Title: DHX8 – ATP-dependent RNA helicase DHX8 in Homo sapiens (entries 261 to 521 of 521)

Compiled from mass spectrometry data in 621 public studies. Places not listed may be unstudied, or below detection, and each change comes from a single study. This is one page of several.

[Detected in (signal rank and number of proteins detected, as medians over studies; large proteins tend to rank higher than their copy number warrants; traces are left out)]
• GP2d cells	rank 3100 of 6200 (1 study)
• JeKo-1 cells	rank 2900 of 5500 (1 study)
• A1847 cells	rank 2600 of 4400 (1 study)
• P12-ICHIKAWA cells	rank 2300 of 3300 (1 study)
• RH36 cells	rank 2600 of 4300 (1 study)
• myotubes	rank 2800 of 4800 (1 study)
• U-87 MG cells	rank 3500 of 7900 (2 studies, 3100 to 3900)
• hematopoietic stem cells	rank 2400 of 3500 (1 study)
• SK-N-BE(2) cells	rank 3200 of 6600 (2 studies, 2100 to 4400)
• GSC456 glioblastoma stem cells	rank 3400 of 7000 (1 study)
• osteosarcoma cells	rank 3400 of 7100 (1 study)
• organotypic epidermis	rank 3300 of 6700 (1 study)
• hESC-derived organoids	rank 3400 of 7200 (1 study)
• MV4-11 cells	rank 3400 of 7000 (4 studies, 2600 to 4200)
• HFF-1 cells	rank 3500 of 7200 (2 studies, 3200 to 3800)
• SW620 cells	rank 3300 of 6700 (4 studies, 1700 to 3600)
• THP-1 macrophages	rank 3100 of 5500 (4 studies, 1900 to 3300)
• U1 cells (Homo sapiens with Human immunodeficiency virus 1)	rank 3300 of 6400 (1 study)
• prostate cancer cells	rank 4000 of 9600 (1 study)
• MelJuSo cells	rank 3400 of 6700 (1 study)
• pancreatic cancer cells	rank 3300 of 6300 (3 studies, 2600 to 3900)
• iPSC-derived astrocytes	rank 3400 of 6800 (3 studies, 1800 to 4900)
• glioblastoma cells	rank 3800 of 8700 (2 studies, 2300 to 5400)
• liver endothelial cells	rank 3800 of 8400 (1 study)
• KM12SM cells	rank 3400 of 6700 (1 study)
• CCRF-CEM cells	rank 2500 of 3600 (1 study)
• KM12C cells	rank 3400 of 6800 (1 study)
• WM239A cells	rank 3500 of 7200 (1 study)
• PC-3 cells	rank 3800 of 8300 (2 studies, 2900 to 4600)
• iPSC-derived cardiomyocytes	rank 3900 of 8600 (2 studies, 3500 to 4200)
• SNU-387 cells	rank 3300 of 6300 (2 studies, 3000 to 3600)
• iPSC-derived retinal pigment epithelium	rank 3600 of 7600 (1 study)
• umbilical vein endothelial cells	rank 3200 of 5900 (3 studies, 1300 to 4000)
• LM3 cells	rank 3100 of 5300 (1 study)
• H4 cells	rank 3000 of 5100 (1 study)
• HK-2 cells (Homo sapiens with Severe acute respiratory syndrome coronavirus 2)	rank 2800 of 4300 (1 study)
• mesenchymal stem cells	rank 3500 of 6900 (2 studies, 3000 to 4000)
• PANC-1 cells	rank 3600 of 7200 (4 studies, 1900 to 4800)
• testis	rank 3200 of 5700 (1 study)
• acute myeloid leukemia cells	rank 2800 of 4300 (1 study)
• NCI-H2030 cells	rank 3200 of 5600 (2 studies, 2500 to 3900)
• KMS-34 cells	rank 2900 of 4700 (1 study)
• MEG-01 cells	rank 3700 of 7400 (1 study)
• ovarian tumor	rank 3700 of 7300 (1 study)
• synovial fibroblasts	rank 3300 of 6000 (1 study)
• PSN1 cells	rank 4000 of 8900 (1 study)
• HEK293 Flp-In cells	rank 4000 of 8400 (1 study)
• BJ-5ta cells	rank 3500 of 6400 (1 study)
• blood outgrowth endothelial cells	rank 4000 of 8300 (1 study)
• lung	rank 4300 of 9800 (2 studies, 3000 to 5600)
• VL-17A cells	rank 3400 of 6100 (1 study)
• IGROV1 cells	rank 3100 of 5200 (1 study)
• bone marrow mesenchymal stem cells	rank 3700 of 7100 (1 study)
• HUVEC-CS cells	rank 3400 of 5900 (1 study)
• LS174T cells	rank 3400 of 6000 (1 study)
• H9 embryonic stem cells	rank 3000 of 4600 (1 study)
• LPS141 cells	rank 3600 of 6600 (1 study)
• valve interstitial cells	rank 3900 of 7600 (1 study)
• Panc 10.05 cells	rank 3300 of 5500 (1 study)
• HPAC cells	rank 3500 of 6100 (1 study)
• fibroblasts (Homo sapiens with human cytomegalovirus)	rank 3600 of 6600 (1 study)
• OV81.2 cells	rank 3800 of 7200 (1 study)
• KURAMOCHI cells	rank 3200 of 5100 (1 study)
• iPSC-derived dopaminergic neurons	rank 4200 of 8800 (1 study)
• HD-MB03 cells	rank 2900 of 4300 (2 studies, 2500 to 3400)
• CD4+CCR6+ T cells	rank 3200 of 5000 (1 study)
• A549-ACE2 cells (Homo sapiens with Severe acute respiratory syndrome-related coronavirus)	rank 3100 of 4800 (1 study)
• hCMEC/D3 cells	rank 3400 of 5500 (2 studies, 2000 to 4700)
• breast	rank 3500 of 5900 (1 study)
• SK-OV-3 cells	rank 3200 of 4800 (1 study)
• colorectal tumor	rank 4100 of 8000 (2 studies, 2000 to 6200)
• neural progenitor cells	rank 4000 of 7500 (2 studies, 3600 to 4300)
• skin	rank 3300 of 5200 (1 study)
• OE33 cells	rank 3400 of 5500 (1 study)
• AML cells	rank 3500 of 5800 (4 studies, 1700 to 4200)
• mobilized peripheral blood CD34+ cells	rank 4200 of 8300 (1 study)
• DU145 cells	rank 3700 of 6200 (2 studies, 3500 to 3800)
• cholangiocytes	rank 4000 of 7500 (1 study)
• iPSC-derived endothelial cells	rank 3800 of 6700 (1 study)
• AML blasts	rank 3600 of 5800 (2 studies, 2900 to 4300)
• BE(2)-C cells	rank 4100 of 7400 (1 study)
• OVSAHO cells	rank 3300 of 5000 (1 study)
• SK-MEL-2 cells	rank 3900 of 6600 (1 study)
• N/TERT keratinocytes	rank 3300 of 4700 (1 study)
• liver	rank 3600 of 5600 (2 studies, 3400 to 3700)
• endothelial colony forming cells	rank 4400 of 8300 (1 study)
• soleus muscle	rank 3600 of 5800 (1 study)
• osteoblasts	rank 4000 of 7100 (1 study)
• leukemic stem/progenitor cells	rank 4300 of 7800 (1 study)
• EGI-1 cells	rank 3700 of 5800 (1 study)
• hTERT RPE-1 cells	rank 4300 of 7800 (2 studies, 3500 to 5200)
• iPSC-derived neurons	rank 4100 of 6900 (5 studies, 2600 to 5600)
• iPSC-derived microglia	rank 4000 of 6700 (2 studies, 3200 to 4900)
• AC16 cells	rank 4000 of 6500 (2 studies, 3800 to 4200)
• RCC4 cells	rank 4000 of 6300 (1 study)
• MFM223 and MDA-MB-231 cells	rank 4100 of 6900 (1 study)
• colon cancer cells	rank 3900 of 6100 (1 study)
• iPSC-derived astrocytes (Homo sapiens with JC polyomavirus)	rank 4300 of 7600 (1 study)
• HCT-15 cells	rank 3700 of 5400 (1 study)
• cerebral organoids	rank 4400 of 7500 (3 studies, 4200 to 4500)
• dermal fibroblasts	rank 3900 of 6200 (2 studies, 3700 to 4200)
• LNCaP cells	rank 4000 of 6400 (4 studies, 3000 to 4300)
• mesangial cells	rank 4200 of 6800 (1 study)
• pancreatic tumor	rank 4600 of 8200 (2 studies, 4300 to 5000)
• neural stem cells	rank 4700 of 8400 (2 studies, 4200 to 5200)
• colorectal cancer organoids	rank 4000 of 6300 (2 studies, 3800 to 4300)
• HCCLM3 cells	rank 3900 of 5800 (1 study)
• pluripotent stem cells	rank 3900 of 5600 (1 study)
• pancreas	rank 4100 of 6200 (1 study)
• EBC-1 cells	rank 4400 of 7100 (1 study)
• DAOY cells	rank 4400 of 7000 (1 study)
• breast tumor	rank 4400 of 6700 (1 study)
• metastatic pancreatic ductal adenocarcinoma tumor	rank 4600 of 7000 (1 study)
• choroid plexus organoids	rank 4300 of 6300 (1 study)
• liver sinusoidal endothelial cells	rank 4500 of 6800 (1 study)
• H441 cells	rank 4800 of 7700 (2 studies, 4800 to 4900)
• colon organoids	rank 4800 of 7500 (1 study)
• cardiac organoids	rank 4600 of 6600 (1 study)
• iPSC-derived cardiac cells	rank 4700 of 6800 (1 study)
• LX-2 cells	rank 4900 of 7300 (2 studies, 4700 to 5100)
• articular chondrocytes	rank 5000 of 7200 (1 study)

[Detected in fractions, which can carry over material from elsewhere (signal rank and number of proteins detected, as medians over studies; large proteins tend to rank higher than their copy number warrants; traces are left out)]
• RPE1 cells, chromatin	rank 210 of 4600 (1 study)
• HAP1 cells, nucleus	rank 310 of 2400 (1 study)
• HEK293 cells, chromatin	rank 460 of 4500 (1 study)
• Huh7 cells, nucleus	rank 490 of 4200 (1 study)
• MCF-12F cells, mitochondria	rank 380 of 2100 (1 study)
• fibroblasts, nucleus	rank 700 of 6600 (1 study)
• fibroblasts, nucleus (Homo sapiens with Murine respirovirus)	rank 750 of 6600 (1 study)
• MDA-MB-231 cells, mitochondria	rank 460 of 2100 (1 study)
• HEK293 cells, nucleoplasm	rank 820 of 4000 (1 study)
• T47D cells, mitochondria	rank 590 of 2100 (1 study)
• U2OS cells, chromatin	rank 800 of 3600 (2 studies, 740 to 870)
• HCT116 cells, nucleus	rank 710 of 2700 (1 study)
• HEK293F cells, nucleus	rank 1000 of 5100 (1 study)
• engineered vascular tissue, ECM-enriched extract (guanidine)	rank 1400 of 7800 (1 study)
• HEK293T cells, microsomes	rank 1500 of 6400 (1 study)

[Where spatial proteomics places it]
• nucleus	U2OS cells, NCI-H1568 cells, NCI-H1975 cells, NCI-H2009 cells, NCI-H727 cells, Flp-In 293 cells, CFBE41o- cells

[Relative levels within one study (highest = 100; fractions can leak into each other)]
• KYSE-270 cells 100, COR-L24 cells 69, SU.86.86 cells 51, TT cells 45
• HEK293T cells 100, HCT116 cells 70, U2OS cells 55, RPE1 cells 53
• Hep3B cells 100, PH5CH hepatocytes 81, HLF cells 73, PLC/PRF/5 cells 73, down to SNU-387 cells 45
• Jurkat cells 100, A431 cells 85, LPS141 cells 84, MCF7 cells 64, down to K562 cells 48
• MIA PaCa-2 cells 100, AsPC-1 cells 66, SW1990 cells 40, Panc 10.05 cells 33, down to PANC-1 cells 29
• Hep3B cells 100, PH5CM-LTb1 cells 89, PH5CH cells 81, HLF cells 73, down to SNU-387 cells 45
• fractions of neural stem cells: nucleus 100, whole 19, cytosol 12
• fractions of HEK293T cells: microsomes 100, whole 68, SEC61b-positive ER membrane vesicles 44

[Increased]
• human A549 cells | NS1 G184R vs NS1 G184 virus (F103/M106 background) | 2.5× (n=6)
• human HEK293T cells | MLN4924 vs DMSO in complete medium | 1.9× (n=4)
• human HFF-1 foreskin fibroblasts | HCMV infection (48 h) vs mock, in wild-type cells | 1.7× (n=4)
• human HFF-1 foreskin fibroblasts | HCMV infection (72 h) vs mock, in wild-type cells | 1.6× (n=4)
• human HFF-1 foreskin fibroblasts | HCMV infection (72 h) vs mock, in ZAP knockout cells | 1.5× (n=4)
• human induced pluripotent stem cells 201B7 vs human dermal fibroblasts HDF1388 in culture | iPSC 201B7 vs parental dermal fibroblasts | 2.3× (n=3)
• human Ff-I01 iPSCs differentiated into hepatocyte-like cells in 2D culture | day 4 of differentiation vs day 0 iPSCs | 1.4× (n=2)
• human Ff-I01 iPSCs differentiated into hepatocyte-like cells in 2D culture | day 7 of differentiation vs day 0 iPSCs | 1.3× (n=3)
• liver tissue from patients with hepatocellular carcinoma | hepatocellular carcinoma tumor vs adjacent non-tumor tissue | 2× (n=124)
• FACS-sorted green-labelled human M1B26 cells (transformed MCF10A derivative) vs FACS-sorted red-labelled human MCF10A breast epithelial cells | transformed M1B26 cells vs MCF10A cells | 1.5× (n=5)
• human MDA-MB-435 cells | CPYPP (10 µM, 24 h) vs untreated | 1.7× (n=2)
• primary human myotubes differentiated in culture from skeletal muscle myoblasts in serum-free medium | IGF1 supplementation vs none, day 7 of differentiation | 8.5× (n=4)
• primary human myotubes differentiated in culture from skeletal muscle myoblasts in serum-free medium | IGF1 supplementation vs none, day 10 of differentiation | 3.9× (n=4)
• human U-2 OS osteosarcoma cells | 32 °C vs 37 °C in CPSF6 knockdown cells | 1.6× (n=4)

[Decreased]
• human 22Rv1 prostate cancer cells vs human RWPE-1 benign prostate epithelial cells | 22Rv1 prostate cancer cells vs benign RWPE-1 cells, both in MEM | 1.6× (n=3)
• human A375 melanoma cells | vemurafenib (24 h) vs untreated | 1.5× (n=3)
• human A549 cells | PR8 wild-type influenza A virus infection vs mock | 1.8× (n=6)
• human A549 cells | PR8 virus with NS1 F103/M106 infection vs mock | 2.4× (n=6)
• human A549-ACE2 cells | SARS-CoV-2 infection (24 h) vs mock | 1.5× (n=4)
• human A549-ACE2 cells | SARS-CoV-2 infection (24 h) vs uninfected | 1.3× (n=2)
• primary B cells isolated from human peripheral blood and cultured | EBV infection (14 days) vs uninfected | 1.3× (n=3)
• primary B cells isolated from human peripheral blood and cultured | EBV infection (28 days) vs uninfected | 1.4× (n=3)
• 10-week cortical organoids differentiated from human induced pluripotent stem cells vs human induced pluripotent stem cells (UCLiOO017-A-1 line) | cortical organoids (IDMA medium) vs undifferentiated iPSCs | 8.5× (n=3)
• microdissected parenchymal regions of pancreas from pancreatic ductal adenocarcinoma patients | neoplastic parenchyma vs histologically healthy acinar parenchyma | 5.9× (n=9)
• human HAP1 cells | USP18 knockout vs wild type, both treated with IFN | 1.7× (n=3)
• human HAP1 cells | IFNα2a vs untreated, in USP18 knockout | 1.5× (n=3)
• human HCT116 colorectal carcinoma cells | auranofin vs untreated control | 1.7× (n=3)
• human HEK293 cells | formalin fixation vs fresh-frozen, 120 min heat incubation | 5.1× (n=4)
• human HEK293 cells | cycloheximide (100 µg/ml, 24 h) vs DMSO | 1.3× (n=3)
• human HEK293 cells | CC-885 (1 µM, 24 h) vs DMSO | 1.3× (n=3)
• CD34-positive hematopoietic stem cells from mobilized peripheral blood of healthy donors, expanded in vitro | 14 days on 3D PDMS scaffolds vs day 0 | 1.5× (n=4)
• human HFFF-TERT telomerase-immortalised foreskin fibroblasts | MVA infection (18 h) vs mock-infected | 1.4× (n=2)
• proliferative early-passage human IMR90 lung fibroblasts | Inflachromene (5 days) vs untreated | 1.6× (n=3)
• proliferative early-passage human IMR90 lung fibroblasts | DMAG-17 (3 days) vs untreated | 1.6× (n=3)
• induced hepatocytes differentiated from human iPSCs in culture vs human induced pluripotent stem cells | induced hepatocytes vs iPSCs, both control | 1.6× (n=5)
• H9 human embryonic stem cells differentiating into induced neurons by NGN2 induction | day 4 vs day 0 of neuronal differentiation | 1.3× (n=2)
• H9 human embryonic stem cells differentiating into induced neurons by NGN2 induction | day 8 vs day 0 of neuronal differentiation | 1.9× (n=2)
• H9 human embryonic stem cells differentiating into induced neurons by NGN2 induction | day 10 vs day 0 of neuronal differentiation | 1.7× (n=2)
• H9 human embryonic stem cells differentiating into induced neurons by NGN2 induction | day 12 vs day 0 of neuronal differentiation | 1.6× (n=2)
• human iPSC-derived cells carrying doxycycline-inducible NGN2, cultured feeder-free | day 7 of neuronal induction vs undifferentiated iPSCs | 1.8× (n=3)
• human iPSC-derived cells carrying doxycycline-inducible NGN2, cultured feeder-free | day 14 of neuronal induction vs undifferentiated iPSCs | 2.1× (n=3)
• human iPSC-derived endothelial cells vs human induced pluripotent stem cells | iPSC-derived endothelial cells (day 21) vs undifferentiated iPSCs | 2.6× (n=3)
• human KOLF2.1J iPSCs differentiated into neurons in culture | day 10 of neuronal differentiation vs undifferentiated iPSCs | 1.9× (n=5)
• human KOLF2.1J iPSCs differentiated into neurons in culture | day 14 of neuronal differentiation vs undifferentiated iPSCs | 2.3× (n=5)
• human KOLF2.1J iPSCs differentiated into neurons in culture | day 21 of neuronal differentiation vs undifferentiated iPSCs | 2.3× (n=5)
• human KOLF2.1J iPSCs differentiated into neurons in culture | day 28 of neuronal differentiation vs undifferentiated iPSCs | 3.3× (n=5)
• kidney organoids differentiated from human induced pluripotent stem cells | day 34 vs day 22 of differentiation | 2.2× (n=3)
• human LNCaP prostate cancer cells vs human RWPE-1 benign prostate epithelial cells | LNCaP prostate cancer cells vs benign RWPE-1 cells, both in MEM | 1.6× (n=3)
• human LNCaP cells | compound T (48 h) vs DMSO | 1.6× (n=3)
• human LUHMES cells differentiated towards neurons in culture | day 15 of differentiation vs day 0, wild type | 1.8× (n=3)
• human MDA-MB-231 breast cancer cells | NEDD4 siRNA knockdown vs control siRNA | 1.5× (n=3)
• human MDA-MB-231 breast cancer cells | palbociclib (7 days) vs DMSO, in serum-containing medium | 1.7× (n=2)
• human MDA-MB-231 breast cancer cells | palbociclib (7 days) vs DMSO, serum-free medium for the last 24 h | 1.6× (n=3)
• human MO3.13 oligodendroglial cell line | PMA (96 h) vs untreated | 1.6× (n=3)
• primary human myotubes differentiated in culture from skeletal muscle myoblasts in serum-free medium | day 10 vs day 1 of differentiation, without IGF1 | 4× (n=4)
• human OVCAR3 ovarian cancer cells | wheldone (1 µM, 24 h) vs DMSO | 1.5× (n=3)
• human PC3 prostate cancer cells vs human RWPE-1 benign prostate epithelial cells | PC3 prostate cancer cells vs benign RWPE-1 cells, both in MEM | 1.8× (n=3)
• human ReNcell neural stem cells differentiated into neurons | day 3 vs day 0 of neuronal induction, 2D culture | 1.4× (n=2)
• human ReNcell neural stem cells differentiated into neurons | day 8 vs day 0 of neuronal induction, 2D culture | 1.7× (n=2)
• human ReNcell neural stem cells differentiated into neurons | day 18 vs day 0 of neuronal induction, 2D culture | 1.6× (n=2)
• human ReNcell neural stem cells differentiated into neurons | day 3 vs day 0 of neuronal induction, 3D culture | 1.3× (n=2)
• human SH-SY5Y neuroblastoma cells | retinoic acid (7 days) vs vehicle | 2.2× (n=3)
• human SH-SY5Y neuroblastoma cells | differentiated vs undifferentiated, wild type | 1.5× (n=3)
• human SH-SY5Y neuroblastoma cells | differentiation for 10 days vs undifferentiated, wild type | 1.8× (n=3)
• human SW1222 colorectal cancer cells | hypoxia vs normoxia, both at pH 6.4 | 1.8× (n=3)
• human THP-1 cells | Semliki Forest virus infection vs mock | 3.9× (n=4)
• human U937 promonocytic cells | DON plus prostratin vs untreated | 1.3× (n=3)
• tissue-engineered human veins | reconditioning with whole blood vs decellularized | 1.5× (n=15)
• human WI-38 fibroblast cells | aging vs control | 1.7×

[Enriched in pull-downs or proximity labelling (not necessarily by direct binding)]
• streptavidin pull-downs of biotinylated proteins from human A549 cells expressing BRD9-TurboID vs streptavidin pull-downs of biotinylated proteins from human A549 cells expressing mCherry-TurboID | BRD9-TurboID vs mCherry-TurboID control | 4.3× (n=3)
• co-immunoprecipitations from human A549-ACE2 cells | anti-SND1 pull-down vs IgG, uninfected cells | 2.6× (n=2)
• streptavidin pull-downs of biotinylated proteins from human AD-293 cells transiently expressing BirA* fusions, grown with biotin | BirA*-TLK2 pull-down vs BirA* alone | 3.9× (n=9)
• immunoprecipitates from cultured human cells carrying a control Renilla sgRNA | DHX15 pull-down vs control IgG | 2× (n=3)
• anti-GFP pull-downs from human cultured cells | GFP-TAF2-IDR pull-down vs control pull-down | 2.3× (n=4)
• BioID streptavidin pull-downs of BirA*-ARGLU1 from human Flp-In T-REx 293 cells vs streptavidin pull-downs of BirA* control from human Flp-In T-REx 293 cells | BirA*-ARGLU1 pull-down vs BirA* alone, both vehicle-treated | 77× (n=2)
• streptavidin BioID pull-downs from human HEK293 T-REx Flp-In cells | BirA*-CAPAM pull-down vs BirA* alone | quantified only in CAPAM bait (n=3)
• BioID proximity-labeling pull-downs from human Flp-In T-REx 293 cells | BirA-ADAR1 p110 vs BirA-GFP, both poly(I:C) treated | quantified only in p110 poly(I:C) (n=3)
• biotinylated RNA oligonucleotide pull-downs from nuclear extract of human HEK293 cells | PTBP1 decoy oligonucleotide pull-down vs scrambled oligonucleotide pull-down | 2.3× (n=3)
• anti-HA pull-downs from human HEK293 cells | wild-type HA-N-MYC pull-down vs control pull-down | 2.7× (n=2)
• anti-HA pull-downs from human HEK293 cells | P44L HA-N-MYC pull-down vs control pull-down | 3.4× (n=2)
• streptavidin pull-downs of biotinylated proteins from human HEK293 Flp-In T-REx cells expressing FLAG-TurboID constructs | full-length RNPS1-TurboID vs NLS-TurboID control | quantified only in RNPS1 full-length (n=4)
• streptavidin pull-downs of biotinylated proteins from human HEK293 Flp-In T-REx cells expressing FLAG-TurboID constructs | RNPS1 C-terminal deletion-TurboID vs NLS-TurboID control | quantified only in RNPS1 DelC (n=4)
• streptavidin pull-downs of biotinylated proteins from human HEK293 Flp-In T-REx cells expressing Myc-UltraID constructs | full-length RNPS1-UltraID vs NLS-UltraID control | quantified only in RNPS1 full-length (n=4)
• streptavidin pull-downs from human HEK293 cells | EHMT2-BirA*Flag pull-down vs BirA*Flag alone | 6.2× (n=3)
• streptavidin pull-downs from human HEK293 cells | BirA*Flag-tLT330 pull-down vs BirA*Flag alone | 2.6× (n=3)
• streptavidin pull-downs from human HEK293 cells | tLT330-BirA*Flag pull-down vs BirA*Flag alone | 3.7× (n=3)
• streptavidin pull-downs from human HEK-293 cells expressing AP-ubiquitin and BirA constructs | BirA-RAD18 vs BirA control, both UV-exposed with biotin | 2.1× (n=3)
• pull-downs with recombinant AMP-Rlig1 from lysates of human HEK293 Rlig1-knockout cells vs pull-downs with beads alone from lysates of human HEK293 Rlig1-knockout cells | AMP-Rlig1 pull-down vs bead control, menadione-treated cells | 5.1× (n=3)
• pull-downs with recombinant K57A-Rlig1 from lysates of human HEK293 Rlig1-knockout cells vs pull-downs with beads alone from lysates of human HEK293 Rlig1-knockout cells | K57A-Rlig1 pull-down vs bead control, menadione-treated cells | 2.8× (n=3)
• human 293T cells | organic solvent extraction followed by Ti4+-IMAC capture vs total cell lysate | 27× (n=3)
• human 293T cells | organic solvent extraction of cross-linked nucleic acid-protein complexes vs total cell lysate | 4.8× (n=3)
• anti-GFP chromatin pull-downs from human HEK293T cells with doxycycline-induced GFP-tagged protein | ZBTB11-GFP pull-down vs GFP alone | quantified only in ZBTB11-GFP (n=2)
• streptavidin pull-downs from human HEK293T cells expressing TurboID, treated with biotin | TurboID-FOXQ1 pull-down vs TurboID alone | 5.3× (n=4)
• BioID streptavidin pull-downs from human HEK293T cells | TRMT112-BirA* pull-down vs eGFP-BirA* | 4.3× (n=5)
• anti-GFP pull-downs from human HEK293T cells | SRRM2-mVenus pull-down vs mVenus alone | 5.6× (n=3)
• anti-GFP pull-downs from human MDA-MB-231 cells expressing SRSF7-GFP vs anti-GFP pull-downs from human MDA-MB-231 cells expressing GFP | SRSF7-GFP pull-down vs GFP alone, both with DMSO-free untreated cells | quantified only in SRSF7-GFP DMSO (n=4)
• streptavidin pull-downs from human U2OS Flp-In T-REx cells expressing TurboID fusions, induced with tetracycline for 24 h | TurboID-TAp53β pull-down vs TurboID alone | 3.4× (n=3)
• streptavidin pull-downs from human U2OS Flp-In T-REx cells expressing TurboID fusions, induced with tetracycline for 24 h | TurboID-Δ133p53α pull-down vs TurboID alone | 3× (n=3)
• streptavidin pull-downs from human U2OS Flp-In T-REx cells expressing TurboID fusions, induced with tetracycline for 24 h | TurboID-Δ133p53β pull-down vs TurboID alone | 3.2× (n=3)

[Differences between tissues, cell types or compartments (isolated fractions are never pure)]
• Homo sapiens | blood outgrowth endothelial cells vs umbilical vein endothelial cells, both untreated | 1.7× lower (n=3)
• Homo sapiens | cancer-associated fibroblasts vs cancer cell lines | 1.9× lower (n=3)
• Homo sapiens CD4+ T cells | nucleus vs cytosol, resting cells | 5.4× higher (n=3)
• Homo sapiens | foreskin fibroblasts vs H9 embryonic stem cells | 1.3× lower (n=3)
• Homo sapiens | foreskin fibroblasts vs HS980 embryonic stem cells | 1.4× lower (n=3)
• Homo sapiens foreskin fibroblasts | nuclear vs cytoplasmic fraction, mock-infected | 12× higher (n=3)
• Homo sapiens HEK293F cells | nuclear fraction vs cytoplasmic fraction | 7.8× higher (n=4)
• human HEK293T cells expressing cleavable epitope-tagged SEC61b | microsomes vs cell lysate | 1.4× higher (n=3)
• Homo sapiens | HUVECs vs iPSCs | 2.1× lower (n=3)
• Homo sapiens | KURAMOCHI vs NIHOVCAR3 cells | 1.6× lower (n=6)
• human neural stem cells | nucleus vs whole cell input | 4.9× higher (n=4)
• human neural stem cells | nucleus vs cytosol | 8.3× higher (n=4)

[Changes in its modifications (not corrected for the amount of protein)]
• S226 and/or S228 and/or S230 phosphorylation (Q14562): human SW-480 colorectal adenocarcinoma cells | LB-100 (4 µM, 12 h) vs untreated | 2× lower (n=4)
• S395 phosphorylation (Q14562): human SW-480 colorectal adenocarcinoma cells | LB-100 (4 µM, 12 h) vs untreated | 2.5× higher (n=4)
• S460 phosphorylation (Q14562): human OVCAR5 ovarian cancer cells | cisplatin for 24 h vs untreated, V5-CT45 cells | 3× lower (n=4)
• S460 phosphorylation (Q14562): differentiated human SGBS adipocytes at day 12 vs human SGBS preadipocytes | differentiated adipocytes (solvent) vs preadipocytes | quantified only in preadipocytes (n=4)
• S460 phosphorylation (Q14562): human SW-480 colorectal adenocarcinoma cells | LB-100 (4 µM, 12 h) vs untreated | 2.1× lower (n=4)